Chloride intracellular channel protein 4 (Clic4) in Mus musculus (entries 1 to 257 of 514)

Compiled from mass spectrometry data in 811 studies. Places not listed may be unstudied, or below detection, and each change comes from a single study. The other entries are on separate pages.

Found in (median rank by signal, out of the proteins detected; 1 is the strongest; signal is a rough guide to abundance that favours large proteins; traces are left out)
  glomerular endothelial cells  #40 of 4000 (1 study)
  blood myeloid cells  #53 of 6000 (1 study)
  glomeruli  #170 of 9700 (1 study)
  liver sinusoidal endothelial cells  #150 of 6500 (1 study)
  pericytes  #140 of 5000 (1 study)
  brain endothelial cells  #160 of 3700 (6 studies, 97 to 410)
  mesangial cells  #180 of 3500 (1 study)
  liver endothelial cells  #230 of 4100 (1 study)
  alveolar macrophages  #240 of 4000 (1 study)
  lung fibroblasts  #330 of 7100 (1 study)
  peripheral nerve  #220 of 2900 (1 study)
  lung  #280 of 5000 (22 studies, middle half 190 to 440)
  spinal cord macrophages  #370 of 8400 (1 study)
  mini-oocytes  #310 of 6000 (1 study)
  calvarial osteoblasts  #280 of 4800 (1 study)
  kidney glomerulus  #400 of 8800 (1 study)
  C2C12 cells  #330 of 6100 (2 studies, 280 to 380)
  glomerulus  #280 of 4200 (5 studies, 130 to 1100)
  aortic arch  #210 of 1900 (2 studies, 150 to 260)
  tenocytes  #370 of 6200 (1 study)
  cardiac outflow tract  #390 of 6200 (1 study)
  cortical GFP-negative cells  #310 of 3900 (2 studies, 95 to 530)
  aorta  #270 of 2800 (6 studies, 180 to 440)
  MutuDC cells  #420 of 6400 (1 study)
  pancreatic cancer organoids  #380 of 5100 (1 study)
  osteoclasts  #320 of 3400 (1 study)
  blastocyst  #360 of 4200 (5 studies, 88 to 740)
  kidney tubules  #430 of 6100 (2 studies, 420 to 440)
  BV-2 cells  #430 of 6000 (5 studies, 380 to 3000)
  retinal progenitor cells  #390 of 4700 (1 study)
  C2C12 myotubes  #340 of 3700 (4 studies, 120 to 1200)
  NCU10K cells  #350 of 3600 (1 study)
  C2C12 myoblasts  #240 of 1700 (1 study)
  gonadal white adipocytes  #520 of 7600 (1 study)
  somites  #510 of 7500 (1 study)
  J774A.1 cells  #340 of 3200 (2 studies, 270 to 410)
  anterior presomitic mesoderm  #550 of 7500 (1 study)
  podocytes  #490 of 5500 (2 studies, 480 to 510)
  epididymal white adipose tissue  #470 of 4800 (5 studies, 270 to 640)
  embryo head  #600 of 7400 (1 study)
  full-grown oocytes  #400 of 3200 (2 studies, 310 to 490)
  RAW264.7 cells  #440 of 3800 (6 studies, 220 to 1000)
  Hoxb8-derived macrophages  #520 of 5100 (2 studies, 280 to 750)
  GT1-7 cells  #440 of 3700 (1 study)
  neuroblastoma tumor  #660 of 8200 (2 studies, 600 to 720)
  renal proximal tubule cells  #330 of 2000 (1 study)
  iKras PDAC cells  #530 of 5100 (1 study)
  immortalized bone marrow-derived macrophages  #490 of 4400 (5 studies, 87 to 720)
  MEF cells  #530 of 5100 (1 study)
  bEnd.3 cells  #550 of 5300 (2 studies, 380 to 710)
  kidney  #520 of 4800 (28 studies, middle half 370 to 660)
  activated splenocytes  #540 of 5000 (1 study)
  CLU177 cells  #490 of 4100 (1 study)
  neocortex  #550 of 5100 (1 study)
  RAW264.7 cells (Mus musculus with Streptococcus suis)  #410 of 2800 (1 study)
  brainstem  #550 of 5000 (2 studies, 500 to 590)
  cortical astrocytes  #480 of 3900 (2 studies, 200 to 770)
  right ventricle  #540 of 4800 (4 studies, 400 to 890)
  thoracic aorta  #520 of 4400 (2 studies, 440 to 610)
  left ventricle  #540 of 4700 (6 studies, 420 to 1100)
  RIL-175 cells  #350 of 1900 (1 study)
  skin fibroblasts  #590 of 5400 (1 study)
  urine  #300 of 1300 (2 studies, 210 to 380)
  muscle stem cells  #620 of 5900 (2 studies, 590 to 650)
  cardiac endothelial cells  #380 of 2100 (1 study)
  left atrium  #600 of 5300 (2 studies, 450 to 740)
  right atrium  #610 of 5500 (2 studies, 470 to 750)
  neural progenitor cells  #400 of 2400 (3 studies, 250 to 1100)
  embryonic cerebral cortex  #650 of 6200 (2 studies, 590 to 720)
  posterior presomitic mesoderm  #720 of 7400 (1 study)
  E0771 cells  #660 of 6000 (1 study)
  small cell lung cancer cells  #640 of 5700 (1 study)
  neural stem cells  #510 of 3600 (4 studies, 390 to 740)
  macrophages  #630 of 5500 (2 studies, 510 to 750)
  aortic root  #420 of 2400 (1 study)
  back skin  #520 of 3600 (1 study)
  embryonic fibroblasts  #600 of 4800 (26 studies, middle half 500 to 770)
  cultured microglia  #730 of 7000 (1 study)
  lung endothelial cells  #260 of 900 (1 study)
  lung tumor  #620 of 5000 (2 studies, 570 to 680)
  sciatic nerve  #650 of 5500 (6 studies, 190 to 1500)
  corpus callosum  #640 of 5100 (2 studies, 260 to 1000)
  forepaw  #530 of 3500 (1 study)
  BMA3.1A7 cells  #680 of 5500 (1 study)
  small mesenteric artery  #300 of 1100 (1 study)
  LM3 cells  #690 of 5800 (1 study)
  oocytes and preimplantation embryos  #470 of 2600 (1 study)
  J774A.1 cells (Mus musculus with Mycobacterium smegmatis)  #190 of 430 (1 study)
  reprogrammed hepatocytes  #580 of 3800 (1 study)
  head  #720 of 5800 (1 study)
  spleen  #770 of 6600 (11 studies, middle half 610 to 900)
  MPC3 cells  #480 of 2500 (1 study)
  bone marrow-derived macrophages  #570 of 3600 (13 studies, middle half 400 to 620)
  inhibitory forebrain neurons  #600 of 3800 (1 study)
  peritoneal exudate cells  #680 of 4700 (1 study)
  cancer-associated fibroblasts  #740 of 5500 (1 study)
  preMegE bone marrow progenitors  #640 of 4200 (1 study)
  midbrain  #710 of 5100 (1 study)
  TtT/GF cells  #440 of 2000 (1 study)
  pluripotent stem cells  #840 of 7000 (1 study)
  subcutaneous white adipose tissue  #790 of 6100 (3 studies, 610 to 930)
  immortalized macrophages  #590 of 3400 (2 studies, 420 to 760)
  gastruloids  #720 of 5000 (1 study)
  thymus  #910 of 7800 (3 studies, 780 to 1200)
  B16-F10 cells  #890 of 7400 (1 study)
  olfactory bulb  #630 of 3600 (3 studies, 340 to 720)
  fibroblasts  #840 of 6400 (2 studies, 390 to 1300)
  circle of Willis  #660 of 4000 (1 study)
  heart left ventricle  #530 of 2500 (8 studies, middle half 470 to 600)
  spinal cord  #610 of 3300 (5 studies, 460 to 760)
  KPK cells  #640 of 3700 (1 study)
  alveolar type 2 cells  #660 of 3700 (1 study)
  superior mesenteric artery  #530 of 2400 (1 study)
  NIH-3T3 cells  #730 of 4600 (8 studies, middle half 480 to 1000)
  gonadal adipose tissue  #860 of 6400 (1 study)
  dorsal root ganglion  #960 of 7900 (3 studies, 920 to 1300)
  heart infarct border zone  #580 of 2900 (1 study)
  embryonic heart ventricle  #240 of 500 (1 study)
  bone marrow-derived dendritic cells  #590 of 2900 (2 studies, 260 to 910)
  Pfa1 embryonic fibroblasts  #480 of 1900 (1 study)
  middle cerebral artery  #370 of 1100 (1 study)
  splenic red pulp macrophages  #910 of 6400 (1 study)
  Ba/F3 cells  #800 of 4900 (3 studies, 590 to 840)
  preCFU-E bone marrow progenitors  #780 of 4400 (1 study)
  pancreas  #830 of 4800 (4 studies, 290 to 980)
  heart  #700 of 3400 (36 studies, middle half 520 to 840)
  pre-B cells  #660 of 3000 (2 studies, 520 to 810)
  activated B cells  #1100 of 7800 (2 studies, 740 to 1400)
  2-cell embryo  #520 of 1800 (2 studies, 470 to 570)
  Pfa1 cells  #770 of 4100 (1 study)
  prostate  #670 of 3100 (2 studies, 650 to 690)
  cortical cultures  #790 of 4200 (1 study)
  cochlea  #440 of 1300 (1 study)
  hematopoietic progenitor cells  #990 of 6600 (1 study)
  kidney medullary cells  #790 of 4200 (1 study)
  lung adenocarcinoma cells  #910 of 5500 (1 study)
  spinal cord neural stem cells  #900 of 5400 (1 study)
  cerebellum  #740 of 3600 (11 studies, middle half 600 to 780)
  IMG microglial cells  #1100 of 7700 (2 studies)
  B16 cells  #920 of 5600 (1 study)
  diaphragm  #970 of 6100 (1 study)
  nucleus pulposus  #810 of 4300 (1 study)
  reticulocytes  #560 of 2000 (1 study)
  metaphase II oocytes  #510 of 1600 (1 study)
  bone marrow-derived dendritic cells (Mus musculus with Murine coronavirus)  #640 of 2600 (1 study)
  CGR8 cells  #980 of 6000 (1 study)
  synovial fluid  #560 of 2000 (1 study)
  large intestine  #1100 of 7300 (1 study)
  primary myoblasts  #910 of 5000 (2 studies, 710 to 1100)
  thalamus  #930 of 5200 (2 studies, 840 to 1000)
  late 2-cell embryo  #940 of 5200 (2 studies, 820 to 1100)
  liver-recruited macrophages  #890 of 4600 (1 study)
  stomach  #1100 of 7700 (3 studies, 1000 to 1400)
  peritoneal macrophages  #1100 of 6800 (1 study)
  1-cell embryo  #590 of 2000 (2 studies, 550 to 630)
  submandibular gland  #820 of 3900 (1 study)
  muscle-tendon junction  #770 of 3400 (1 study)
  cecum  #860 of 4200 (1 study)
  LLC cells  #980 of 5500 (1 study)
  striatum  #930 of 4900 (10 studies, middle half 700 to 970)
  cortical cultures (Mus musculus with Human alphaherpesvirus 1)  #850 of 4100 (1 study)
  MII oocytes  #960 of 5200 (3 studies, 500 to 970)
  cortical neurons (Mus musculus with West Nile virus)  #930 of 4800 (1 study)
  Neuro-2a cells  #960 of 5200 (4 studies, 370 to 1400)
  forebrain  #920 of 4700 (2 studies, 750 to 1100)
  preosteoclasts  #1000 of 5600 (1 study)
  late 1-cell embryo  #990 of 5200 (2 studies, 960 to 1000)
  brown adipose tissue  #850 of 3800 (12 studies, middle half 740 to 1000)
  lymph node T cells  #1200 of 7000 (1 study)
  pulmonary artery smooth muscle cells  #660 of 2200 (1 study)
  KP-1 cells  #840 of 3600 (1 study)
  round spermatids  #1100 of 6100 (2 studies, 1000 to 1200)
  pancreatic cancer cells  #1200 of 7100 (1 study)
  abscess interface (Mus musculus with Staphylococcus aureus)  #670 of 2200 (1 study)
  4-cell embryo  #590 of 1700 (4 studies, 470 to 1100)
  cytotoxic T cells  #1200 of 6600 (5 studies, 620 to 1200)
  primary hepatocytes  #1000 of 4900 (2 studies, 850 to 1200)
  tail tendon  #710 of 2300 (1 study)
  subcutaneous adipose tissue  #1200 of 6200 (2 studies, 580 to 1700)
  muscle satellite cells  #780 of 2700 (1 study)
  bone marrow  #1000 of 4400 (4 studies, 740 to 1200)
  γδT17 cells  #1200 of 6100 (1 study)
  CT26 cells  #690 of 2100 (1 study)
  cerebral microvessels  #730 of 2300 (1 study)
  visceral adipose tissue  #1200 of 6300 (2 studies, 410 to 2000)
  pancreatic islets  #1200 of 5700 (6 studies, 950 to 2000)
  skin  #800 of 2700 (3 studies, 650 to 1100)
  germinal vesicle oocytes  #940 of 3800 (2 studies, 440 to 1400)
  distal colon  #1200 of 6000 (1 study)
  pancreatic epithelial cells  #1100 of 5400 (1 study)
  ML-1 cells  #1300 of 7000 (1 study)
  lymph node fibroblastic reticular cells  #810 of 2800 (1 study)
  tendon  #850 of 3000 (2 studies, 620 to 1100)
  embryonic stem cells  #1100 of 4900 (26 studies, middle half 840 to 1600)
  kidney (Mus musculus with Mouse kidney parvovirus)  #730 of 2100 (1 study)
  bone marrow-derived macrophages (Mus musculus with Mycobacterium avium)  #740 of 2100 (1 study)
  colon  #920 of 3300 (12 studies, middle half 820 to 1000)
  mIMCD-3 cells  #1100 of 5100 (2 studies, 920 to 1400)
  morula  #790 of 2400 (4 studies, 570 to 1200)
  ventral tegmental area  #920 of 3200 (1 study)
  8-cell embryo  #700 of 1900 (4 studies, 510 to 1500)
  CD8+ T cells  #1300 of 6500 (14 studies, middle half 830 to 1500)
  natural killer cells  #1100 of 4600 (2 studies, 480 to 1700)
  embryo  #1200 of 5400 (2 studies, 680 to 1800)
  ileum  #1300 of 6100 (1 study)
  Hepa 1-6 cells  #1300 of 6100 (2 studies, 940 to 1700)
  femur  #1000 of 3700 (2 studies, 720 to 1400)
  peritoneal mast cells  #1200 of 4700 (1 study)
  intestine  #1500 of 7600 (3 studies, 1200 to 3100)
  bone marrow pro/pre-B cells  #1100 of 4200 (1 study)
  forearm bone  #1400 of 6400 (1 study)
  kidney abscess (Mus musculus with Staphylococcus aureus)  #790 of 2100 (1 study)
  testis  #1300 of 5500 (8 studies, middle half 1200 to 1800)
  cardiomyocytes  #690 of 1600 (4 studies, 460 to 860)
  liver  #1200 of 4800 (88 studies, middle half 1000 to 1500)
  CD4+ T cells  #1500 of 7100 (7 studies, 620 to 3500)
  cortex  #1000 of 3400 (4 studies, 540 to 1400)
  marginal zone B cells  #1200 of 4900 (1 study)
  splenic marginal zone B cells  #1200 of 4900 (1 study)
  Paneth cells (Mus musculus with Salmonella enterica)  #1200 of 4600 (1 study)
  blood progenitor cells  #1600 of 8300 (1 study)
  adipose tissue  #1400 of 6500 (1 study)
  frontal cortex  #1300 of 5400 (2 studies, 1000 to 1600)
  Paneth cells  #1200 of 4600 (1 study)
  proximal colon  #1400 of 5900 (1 study)
  calvaria  #1200 of 4600 (1 study)
  spermatogonia  #1400 of 5900 (2 studies)
  hypothalamus  #1100 of 3900 (9 studies, middle half 1100 to 1200)
  ovary  #1500 of 6900 (2 studies)
  blood plasma  #890 of 2400 (1 study)
  kidney cortex  #770 of 1800 (1 study)
  hepatoma cells  #1700 of 8600 (1 study)
  astrocytes  #1500 of 6800 (2 studies, 900 to 2100)
  Th2 cells  #1600 of 7200 (2 studies, 1400 to 1700)
  MH22a cells  #1500 of 6300 (1 study)
  brain  #1300 of 4700 (44 studies, middle half 840 to 1600)
  pelvis  #1500 of 6100 (1 study)
  B cells  #1500 of 6800 (2 studies, 1100 to 2000)
  lens fiber cells  #900 of 2300 (1 study)
  cortical projection neurons  #720 of 1400 (1 study)
  hippocampus  #1300 of 4300 (40 studies, middle half 1100 to 1500)
  fetal liver HSPCs  #1200 of 3800 (1 study)
  cortico-hippocampal neurons  #1200 of 3800 (1 study)
  mammary tumor cells  #1000 of 2800 (2 studies, 590 to 1500)
  nucleus accumbens  #1400 of 5400 (1 study)
  rectus femoris muscle  #1000 of 2700 (1 study)
  suprachiasmatic nucleus  #770 of 1500 (1 study)
  gonadal white adipose tissue  #640 of 1000 (1 study)
  oocytes  #900 of 2000 (8 studies, middle half 710 to 1000)
  paw skin  #1700 of 6900 (2 studies, 1200 to 2100)
  cerebrospinal fluid  #890 of 1900 (4 studies, 710 to 1100)
  N9 microglia  #1600 of 6300 (1 study)
  cortical thymic epithelial cells  #1100 of 2900 (1 study)
  AML12 cells  #1400 of 4100 (3 studies, 640 to 1800)
  cerebral cortex  #1500 of 4800 (14 studies, middle half 1200 to 1800)
  spermatocytes  #1800 of 7000 (1 study)
  ventral mesencephalon  #830 of 1500 (1 study)